**Ubiquitin carboxyl-terminal hydrolase isozyme L3 (UCHL3) in Homo sapiens [P15374] (entries 1 to 238 of 953)**

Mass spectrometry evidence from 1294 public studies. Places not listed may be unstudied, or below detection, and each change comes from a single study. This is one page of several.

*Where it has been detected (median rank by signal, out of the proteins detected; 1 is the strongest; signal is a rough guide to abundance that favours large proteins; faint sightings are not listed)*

- 2-cell embryo — no. 110 of 6100 (1 study)
- germinal vesicle oocytes — no. 140 of 6000 (1 study)
- blastocyst — no. 220 of 5800 (1 study)
- HGEK-16 gingival keratinocytes (Homo sapiens with Aggregatibacter actinomycetemcomitans) — no. 320 of 3300 (1 study)
- SW1463 cells — no. 530 of 8600 (1 study)
- SQ20B cells — no. 330 of 3200 (1 study)
- HEK293 Flp-In cells — no. 600 of 8400 (1 study)
- HGEK-16 gingival keratinocytes (Homo sapiens with Aggregatibacter aphrophilus) — no. 380 of 3300 (1 study)
- HGEK-16 gingival keratinocytes — no. 360 of 3100 (1 study)
- HMEC-1 cells — no. 380 of 3300 (1 study)
- oocytes — no. 290 of 1900 (1 study)
- gingival crevicular fluid (Homo sapiens with microbial community) — no. 340 of 2500 (1 study)
- HMy2.C1R cells — no. 610 of 7700 (1 study)
- lung microvascular endothelial cells — no. 470 of 4600 (1 study)
- bronchial epithelial cells (Homo sapiens with Severe acute respiratory syndrome-related coronavirus) — no. 520 of 5400 (1 study)
- Flp-In 293 cells — no. 640 of 7700 (1 study)
- bronchial epithelial cells (Homo sapiens with Severe acute respiratory syndrome coronavirus 2) — no. 550 of 5400 (1 study)
- semen — no. 330 of 1800 (1 study)
- HGEK-16 gingival keratinocytes (Homo sapiens with Aggregatibacter aphrophilus with Aggregatibacter actinomycetemcomitans) — no. 460 of 3300 (1 study)
- soleus muscle — no. 540 of 4700 (2 studies, 520 to 560)
- patient-derived tumoroids — no. 650 of 6600 (1 study)
- BeWo b30 cells — no. 520 of 4000 (1 study)
- EGI-1 cells — no. 620 of 5800 (1 study)
- PSN1 cells — no. 780 of 8900 (1 study)
- BxPC-3 cells — no. 480 of 3300 (3 studies, 470 to 560)
- LS1034 cells — no. 740 of 7900 (1 study)
- red blood cells — no. 230 of 760 (5 studies, 210 to 240)
- OCI-Ly1 cells — no. 760 of 7900 (1 study)
- AMO-1 cells — no. 620 of 5300 (1 study)
- jejunal enteroids — no. 710 of 6700 (1 study)
- epidermis of skin equivalent — no. 530 of 3700 (1 study)
- Expi293F cells — no. 520 of 3400 (1 study)
- skin organoid epidermis — no. 760 of 7100 (1 study)
- HEK293T cells (Homo sapiens with Severe acute respiratory syndrome coronavirus 2) — no. 680 of 5200 (1 study)
- cholangiocytes — no. 820 of 7500 (1 study)
- reticulocytes — no. 330 of 1200 (1 study)
- stratum corneum — no. 580 of 3500 (1 study)
- HCC827 cells — no. 660 of 4500 (2 studies, 540 to 770)
- leukemic stem/progenitor cells — no. 870 of 7800 (1 study)
- HBEC3-KT cells — no. 680 of 4600 (1 study)
- IMR-90 cells — no. 870 of 7500 (1 study)
- lymphoma cell lines — no. 970 of 9100 (1 study)
- N/TERT keratinocytes — no. 700 of 4700 (1 study)
- Hs68 cells — no. 350 of 1200 (1 study)
- H441 cells — no. 920 of 7700 (2 studies, 870 to 970)
- mobilized peripheral blood CD34+ cells — no. 950 of 8300 (1 study)
- endothelial colony forming cells — no. 960 of 8300 (1 study)
- SaOS-2 cells — no. 880 of 7000 (1 study)
- Ramos cells — no. 710 of 4500 (5 studies, 420 to 1100)
- articular chondrocytes — no. 900 of 7200 (1 study)
- HCA2 fibroblasts — no. 480 of 2000 (1 study)
- OVSAHO cells — no. 760 of 5000 (1 study)
- granulosa cells — no. 680 of 4000 (4 studies, 670 to 2200)
- HCT-15 cells — no. 840 of 5900 (2 studies, 450 to 1200)
- MEG-01 cells — no. 960 of 7300 (2 studies, 810 to 1100)
- SW1990 cells — no. 950 of 7000 (1 study)
- LPS141 cells — no. 940 of 6600 (1 study)
- iPSC-derived dopaminergic neurons — no. 1100 of 8800 (1 study)
- microglia — no. 990 of 7200 (1 study)
- skeletal muscle fibers — no. 590 of 2400 (5 studies, 350 to 900)
- K029A cells — no. 940 of 6300 (1 study)
- Huh7 xenograft tumor (Homo sapiens with Mus musculus) — no. 790 of 4400 (1 study)
- KURAMOCHI cells — no. 860 of 5100 (1 study)
- U937 cells — no. 880 of 5400 (6 studies, 840 to 1700)
- SK-MEL-147 cells — no. 1100 of 8000 (1 study)
- LS180 cells — no. 1300 of 11000 (1 study)
- A431 cells — no. 960 of 6200 (4 studies, 620 to 3000)
- lens — no. 390 of 980 (1 study)
- LM3 cells — no. 890 of 5300 (1 study)
- trophoblast stem cells — no. 890 of 5200 (2 studies, 800 to 980)
- HCC1937 cells — no. 790 of 4100 (1 study)
- BLM cells — no. 1100 of 7700 (1 study)
- NCI-H660 cells — no. 1200 of 9500 (1 study)
- PL-21 cells — no. 950 of 5700 (1 study)
- HT-29 cells — no. 1100 of 7500 (5 studies, 610 to 2200)
- CD4+ T cells — no. 1100 of 7700 (3 studies, 850 to 4300)
- synovial fibroblasts — no. 810 of 4100 (2 studies, 620 to 1000)
- HEK293T cells — no. 910 of 5100 (46 studies, middle half 740 to 1300)
- EBC-1 cells — no. 900 of 5000 (2 studies, 400 to 1400)
- pericytes (Homo sapiens with Severe acute respiratory syndrome coronavirus 2) — no. 1100 of 6500 (1 study)
- Merkel cell carcinoma xenograft tumor (Homo sapiens with Mus musculus) — no. 1300 of 11000 (1 study)
- sperm — no. 670 of 2600 (9 studies, middle half 330 to 700)
- tumor interstitial fluid — no. 620 of 2200 (1 study)
- NCM460 cells — no. 480 of 1300 (1 study)
- testis — no. 1000 of 5700 (1 study)
- keratinocytes — no. 840 of 4100 (6 studies, 360 to 1100)
- brain endothelial cells — no. 1200 of 8500 (1 study)
- Mono-Mac-6 cells — no. 1000 of 6000 (1 study)
- kidney endothelial cells — no. 1200 of 8500 (1 study)
- organotypic epidermis — no. 1100 of 6700 (1 study)
- low-grade serous ovarian carcinoma cell lines — no. 1000 of 5500 (1 study)
- LNCaP cells — no. 1000 of 6000 (7 studies, 500 to 1600)
- pericytes (Homo sapiens with Human immunodeficiency virus 1 with Severe acute respiratory syndrome coronavirus 2) — no. 1100 of 6500 (1 study)
- HaCaT cells — no. 770 of 3200 (8 studies, middle half 660 to 1400)
- CHME3 cells — no. 830 of 3800 (1 study)
- jejunal enterocytes — no. 1100 of 6200 (1 study)
- SW480 and SW620 cells — no. 830 of 3700 (1 study)
- A375R cells — no. 1000 of 5600 (1 study)
- JeKo-1 cells — no. 1000 of 5500 (1 study)
- urothelial cells (Homo sapiens with BK polyomavirus) — no. 1200 of 7500 (1 study)
- MM6 cells — no. 1100 of 5900 (1 study)
- pancreatic cancer cell lines — no. 830 of 3500 (1 study)
- cardiac endothelial cells — no. 1300 of 8400 (1 study)
- jejunal mucosa — no. 1100 of 6400 (1 study)
- skeletal muscle myotubes — no. 820 of 3400 (2 studies, 790 to 860)
- colon cancer cells — no. 1100 of 6100 (1 study)
- tear fluid — no. 770 of 3000 (5 studies, 710 to 1300)
- U1 cells (Homo sapiens with Human immunodeficiency virus 1) — no. 1100 of 6400 (1 study)
- OMM2.5 cells — no. 820 of 3400 (1 study)
- Jurkat cells — no. 1100 of 5900 (18 studies, middle half 830 to 1400)
- ERα-CALUX cells — no. 990 of 4700 (1 study)
- HPDE cells — no. 720 of 2500 (1 study)
- lung endothelial cells — no. 1300 of 8500 (1 study)
- urothelial cells — no. 1300 of 7500 (1 study)
- colon goblet cells — no. 1200 of 6800 (1 study)
- Caki-1 cells — no. 840 of 3400 (1 study)
- hTERT RPE-1 cells — no. 1200 of 7100 (3 studies, 970 to 2000)
- OE19 cells — no. 830 of 3200 (1 study)
- SET-2 cells — no. 1100 of 5900 (1 study)
- KGN cells — no. 930 of 4100 (3 studies, 730 to 1400)
- heart left ventricle — no. 960 of 4300 (4 studies, 840 to 1600)
- coronary artery endothelial cells — no. 920 of 3900 (4 studies, 490 to 970)
- blood — no. 450 of 950 (3 studies, 290 to 1200)
- myoblasts (Homo sapiens with Zika virus) — no. 850 of 3300 (1 study)
- adrenal gland — no. 1200 of 6300 (3 studies, 1100 to 1800)
- PeTa cells — no. 900 of 3700 (1 study)
- ES-2 cells — no. 1000 of 4800 (1 study)
- mesenchymal stem cells — no. 1200 of 6300 (3 studies, 930 to 1300)
- JSQ-3 cells — no. 850 of 3300 (1 study)
- Caco-2 cells — no. 1000 of 4900 (6 studies, 430 to 1800)
- type 2 skeletal muscle fibers — no. 650 of 1900 (1 study)
- Huh7 cells — no. 1300 of 7000 (12 studies, middle half 940 to 2200)
- blood outgrowth endothelial cells — no. 1400 of 8300 (1 study)
- AGS cells — no. 1100 of 5300 (3 studies, 1000 to 1200)
- alveolar type 2 epithelial cells — no. 770 of 2600 (1 study)
- prostate tumor xenograft — no. 580 of 1500 (1 study)
- liver metastasis — no. 1300 of 7000 (1 study)
- SW620 cells — no. 1200 of 6500 (5 studies, 610 to 4400)
- A431/CCKBR cells — no. 900 of 3500 (1 study)
- choroid plexus organoids — no. 1200 of 6300 (1 study)
- stem cell-derived islets — no. 1000 of 4700 (1 study)
- exocrine pancreas — no. 1200 of 5800 (2 studies, 910 to 1400)
- RCC4 cells — no. 1200 of 6300 (1 study)
- low-grade serous ovarian cancer cells — no. 890 of 3400 (1 study)
- SK-BR-3 cells — no. 1100 of 5600 (3 studies, 390 to 2700)
- Huh-7 Lunet cells — no. 800 of 2700 (1 study)
- OVCAR-8 cells — no. 1200 of 6000 (3 studies, 880 to 1400)
- BJ fibroblasts — no. 770 of 2500 (1 study)
- lentoid bodies — no. 1400 of 8700 (1 study)
- lymphoblastoid cells — no. 930 of 3600 (2 studies, 900 to 960)
- OKF6/TERT1 cells — no. 990 of 4100 (1 study)
- NBL-S cells — no. 960 of 3900 (1 study)
- bronchial epithelial cells — no. 1000 of 4600 (2 studies, 490 to 1600)
- colorectal adenoma — no. 1100 of 5200 (2 studies, 890 to 1400)
- liver endothelial cells — no. 1400 of 8400 (1 study)
- peripheral blood leukocytes — no. 1000 of 4100 (1 study)
- NB4 cells — no. 1100 of 4900 (2 studies, 830 to 1400)
- Panc 10.05 cells — no. 1200 of 5500 (1 study)
- A1847 cells — no. 1100 of 4400 (1 study)
- WaGa cells (Homo sapiens with Merkel cell polyomavirus) — no. 1000 of 4200 (1 study)
- Caco-2 cells (Homo sapiens with Severe acute respiratory syndrome coronavirus 2) — no. 1100 of 5100 (4 studies, 1100 to 1800)
- U251 cells — no. 1300 of 6600 (2 studies, 700 to 1900)
- PLB-985 cells — no. 1200 of 5900 (1 study)
- rectal cancer — no. 1000 of 4000 (1 study)
- MDA-MB-231 cells — no. 1000 of 4100 (39 studies, middle half 780 to 1300)
- colorectal cancer organoids — no. 1300 of 6200 (3 studies, 970 to 1300)
- kidney tubular epithelial cells — no. 1500 of 9200 (1 study)
- dental pulp stem cells — no. 1100 of 4400 (1 study)
- SK-HEP-1 cells — no. 970 of 3600 (1 study)
- HT-1080 cells — no. 1100 of 5000 (5 studies, 1000 to 1700)
- SNU-423 cells — no. 1300 of 6600 (1 study)
- KG-1 cells — no. 1300 of 6000 (1 study)
- primary hepatocytes — no. 1100 of 4900 (3 studies, 1100 to 1800)
- HepAD38 cells — no. 1100 of 4400 (1 study)
- THP-1 cells (Homo sapiens with Semliki Forest virus) — no. 1100 of 4900 (1 study)
- SK-MEL-28 cells — no. 1700 of 11000 (1 study)
- type 1 skeletal muscle fibers — no. 710 of 1900 (1 study)
- pancreas — no. 1100 of 4500 (5 studies, 690 to 1800)
- NT2 cells — no. 1300 of 6100 (2 studies, 1200 to 1400)
- SIG-M5 cells — no. 1300 of 5800 (1 study)
- GAMG cells — no. 1400 of 7000 (2 studies, 1300 to 1500)
- RS4;11 cells — no. 1300 of 5800 (1 study)
- Huh7 cells (Homo sapiens with Poliovirus) — no. 700 of 1800 (1 study)
- iPSC-derived myoblasts — no. 1300 of 5700 (1 study)
- MV4-11 cells — no. 1300 of 6300 (6 studies, 800 to 2500)
- SW480 cells — no. 1300 of 6100 (8 studies, middle half 920 to 2100)
- luminal progenitor cells — no. 1300 of 5800 (1 study)
- BJ-5ta cells — no. 1300 of 6400 (1 study)
- subcutaneous adipose tissue — no. 1000 of 3600 (2 studies, 710 to 1300)
- cultured breast cell line — no. 1400 of 6900 (1 study)
- cardiac fibroblasts — no. 1100 of 3900 (1 study)
- MOLT-16 cells — no. 970 of 3400 (1 study)
- SW48 cells — no. 980 of 3400 (1 study)
- internal thoracic artery endothelial cells — no. 930 of 3000 (1 study)
- THP-1 macrophages — no. 1200 of 4800 (9 studies, middle half 1100 to 1200)
- breast — no. 1300 of 5900 (3 studies, 700 to 3300)
- MM.1S cells — no. 1300 of 5600 (8 studies, middle half 970 to 1500)
- Hs 766T cells — no. 830 of 2400 (2 studies)
- HUVEC — no. 1300 of 6000 (7 studies, 990 to 3800)
- SKM-1 cells — no. 1300 of 6000 (1 study)
- sonicate fluid — no. 540 of 1000 (1 study)
- bile — no. 770 of 2000 (2 studies, 540 to 1000)
- pancreatic stroma — no. 760 of 2000 (1 study)
- LP-1 cells — no. 1500 of 8100 (1 study)
- PC-3 cells — no. 1300 of 5800 (10 studies, middle half 1200 to 1700)
- iPSC-derived astrocytes — no. 1400 of 6900 (2 studies, 1200 to 1700)
- podocytes — no. 850 of 2400 (1 study)
- HEK293T cells (Homo sapiens with Human immunodeficiency virus 1) — no. 520 of 890 (1 study)
- neutrophils — no. 960 of 3100 (4 studies, 530 to 1200)
- KG-1a cells — no. 1300 of 6000 (1 study)
- SCC61 cells — no. 1000 of 3300 (1 study)
- skeletal muscle — no. 840 of 2300 (14 studies, middle half 790 to 1200)
- LOUCY cells — no. 1100 of 3600 (1 study)
- T47D cells — no. 1200 of 4800 (7 studies, 700 to 3300)
- exocrine pancreas parenchyma — no. 880 of 2500 (1 study)
- pancreatic neuroendocrine neoplasm — no. 1500 of 7000 (1 study)
- urothelial tumor cells — no. 1100 of 3700 (1 study)
- CD34+ hematopoietic stem/progenitor cells — no. 1500 of 7000 (1 study)
- MRC-5 cells — no. 1100 of 3500 (3 studies, 820 to 2200)
- glioblastoma cells — no. 1500 of 6800 (4 studies, 1000 to 3500)
- umbilical vein endothelial cells — no. 1200 of 4100 (6 studies, 750 to 1500)
- LUHMES cells — no. 1200 of 4700 (2 studies, 1100 to 1400)
- prostate — no. 1200 of 4700 (2 studies, 1000 to 1500)
- HEL92.1.7 cells — no. 1400 of 5800 (1 study)
- THP-1 cells (Homo sapiens with Mycobacterium marinum) — no. 1000 of 3100 (1 study)
- NLF cells — no. 1100 of 3600 (1 study)
- ovarian tumor — no. 1600 of 7300 (3 studies, 1300 to 2100)
- SiHa cells (Homo sapiens with Human papillomavirus type 16) — no. 1100 of 3900 (1 study)
- SUIT-2 cells — no. 870 of 2300 (2 studies, 760 to 990)
- enteroids — no. 1500 of 6300 (1 study)
- CCRF-CEM cells — no. 1100 of 3600 (1 study)
- OPM-2 cells — no. 1700 of 8100 (1 study)
- iPSC-derived midbrain dopaminergic neurons — no. 1500 of 6800 (2 studies, 1400 to 1600)
- left atrial appendage — no. 860 of 2200 (1 study)
- myoblasts — no. 960 of 2700 (2 studies, 820 to 1100)
- RKO cells — no. 1400 of 5600 (8 studies, middle half 1200 to 2500)
- iPSC-derived midbrain progenitor cells — no. 1500 of 6700 (1 study)
- H1975 cells — no. 1000 of 3000 (1 study)